Tbc1d22b (TBC1 domain family, member 22B), Mus musculus

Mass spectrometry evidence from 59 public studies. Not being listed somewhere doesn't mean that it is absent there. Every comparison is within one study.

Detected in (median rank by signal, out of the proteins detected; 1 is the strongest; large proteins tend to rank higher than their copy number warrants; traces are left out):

cortex: rank 2500 of 6700 (1 study)
cytotoxic T cells: rank 3500 of 6800 (3 studies, 3400 to 4200)
pancreatic islets: rank 3600 of 7200 (2 studies, 3200 to 4100)
Th2 cells: rank 3700 of 7100 (1 study)
cerebral cortex: rank 3600 of 7000 (3 studies, 2600 to 4100)
hippocampal neurons: rank 3800 of 7300 (2 studies, 3100 to 4400)
mini-oocytes: rank 3500 of 6000 (1 study)
kidney: rank 4600 of 11000 (1 study)
bone marrow inflammatory monocytes: rank 3700 of 6700 (1 study)
hippocampus: rank 3900 of 6800 (7 studies, 2700 to 4900)
left ventricle: rank 3300 of 4900 (1 study)
kidney glomerulus: rank 4500 of 8800 (1 study)
liver: rank 5000 of 11000 (1 study)
primary neurons: rank 4700 of 9200 (1 study)
thymus: rank 4400 of 8000 (1 study)
hypothalamus: rank 4100 of 6700 (2 studies, 3900 to 4300)
thalamus: rank 4700 of 8800 (1 study)
nucleus accumbens: rank 3700 of 5400 (1 study)
brain: rank 4200 of 6900 (9 studies, middle half 4000 to 4200)
cortical neurons: rank 4400 of 7700 (2 studies, 4300 to 4600)
CD4+ T cells: rank 4400 of 7400 (3 studies, 3800 to 4500)
striatum: rank 4700 of 7200 (2 studies, 4100 to 5300)
CD8+ T cells: rank 4700 of 7100 (3 studies, 3900 to 5100)
IMG microglial cells: rank 5300 of 8100 (1 study)
glomeruli: rank 5800 of 9700 (1 study)
blood progenitor cells: rank 5600 of 8300 (1 study)
lung: rank 6200 of 9700 (1 study)

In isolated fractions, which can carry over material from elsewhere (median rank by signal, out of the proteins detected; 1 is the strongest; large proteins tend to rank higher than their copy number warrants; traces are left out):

hippocampus, cytosol: rank 2000 of 7800 (1 study)
cerebral cortex, cytosol: rank 2100 of 8200 (1 study)

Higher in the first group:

anti-CD40 + IL-4 (40 h) vs naive, in B cells purified from lymph nodes of adult C57BL/6 mice: 2.5-fold (n=3)
anti-IgM + anti-CD40 + IL-4 (40 h) vs naive, in B cells purified from lymph nodes of adult C57BL/6 mice: 2-fold (n=3)
anti-IgM + IL-4 (40 h) vs naive, in B cells purified from lymph nodes of adult C57BL/6 mice: 2.7-fold (n=3)
4F mini-oocytes (day 21) vs in vivo fully grown oocytes, in oocyte-like cells (mini-oocytes) induced in culture from mouse embryonic stem cells vs fully grown oocytes collected from ovaries of mice: 3.4-fold (n=3)
8F mini-oocytes (day 21) vs in vivo fully grown oocytes, in oocyte-like cells (mini-oocytes) induced in culture from mouse embryonic stem cells vs fully grown oocytes collected from ovaries of mice: 2.2-fold (n=3)
postnatal day 5 vs day 2, in oocytes isolated from mouse ovaries: 2.9-fold (n=6)

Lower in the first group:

rapamycin vs no rapamycin, both with anti-IgM + anti-CD40 + IL-4, in primary B cells from mouse lymph nodes, activated in culture: 4-fold (n=3)
CD3/CD28 activation for 24 h vs non-stimulated, empty vector, in primary CD4+ T cells from mice transduced with an empty vector: 1.6-fold (n=4)
CD3/CD28 activation for 48 h vs non-stimulated, empty vector, in primary CD4+ T cells from mice transduced with an empty vector: 1.7-fold (n=4)
CYLD-deficient vs wild-type, day 3 of reprogramming, in mouse embryonic fibroblasts and early iPSC colonies during reprogramming with Yamanaka factors: 3.5-fold (n=3)
CYLD-deficient vs wild-type, day 4 of reprogramming, in mouse embryonic fibroblasts and early iPSC colonies during reprogramming with Yamanaka factors: 4-fold (n=3)
Slc6a6 (TauT) knockout vs wild type, in Lin-negative leukemia stem cells sorted from spleens of leukemic mice: 1.7-fold (n=5)
postnatal day 15 vs day 10, in oocytes isolated from mouse ovaries: 1.8-fold (n=6)
beta-cell Vps41 knockout vs floxed control, in pancreatic islets of female mice: 2.9-fold (n=3)

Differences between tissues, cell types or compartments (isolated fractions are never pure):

kidney vs liver, ZT10, in Mus musculus nuclear extract: quantified only in Kidney ZT10 (n=3)

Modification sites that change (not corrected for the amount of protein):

S116 phosphorylation (Q80VE5): JAK2 V617F vs wild-type JAK2, both untreated, in mouse Ba/F3 pro-B cells expressing JAK2: quantified only in V617F untreated (n=4)
S116 phosphorylation (A0A3Q4EHL1): P301S (PS19) tauopathy model vs wild type, in brain (anterior left hemisphere) of mice: 1.7-fold higher (n=4)
S141 phosphorylation (Q80VE5): antimycin A vs untreated, both insulin-stimulated, in mouse 3T3-L1 adipocytes differentiated in culture: 4.9-fold higher (n=4)
S141 phosphorylation (Q80VE5): Ybx1 shRNA knockdown vs non-targeting shRNA, in mouse Ba/F3 pro-B cells expressing JAK2 V617F: 1.6-fold lower (n=4)
S154 phosphorylation (Q80VE5): chronic insulin vs untreated, both insulin-stimulated, in mouse 3T3-L1 adipocytes differentiated in culture: 1.8-fold lower (n=4)
S154 phosphorylation (Q80VE5): TNF vs untreated, both insulin-stimulated, in mouse 3T3-L1 adipocytes differentiated in culture: 1.9-fold lower (n=4)
S154 phosphorylation (Q80VE5): TNF vs untreated, both unstimulated, in mouse 3T3-L1 adipocytes differentiated in culture: 2.8-fold lower (n=4)
S58 phosphorylation (Q80VE5): pilocarpine-induced status epilepticus vs mock treatment, both 4 h after, diazepam given to both, in hippocampus of adult male C57BL/6N mice: 1.4-fold lower (n=4)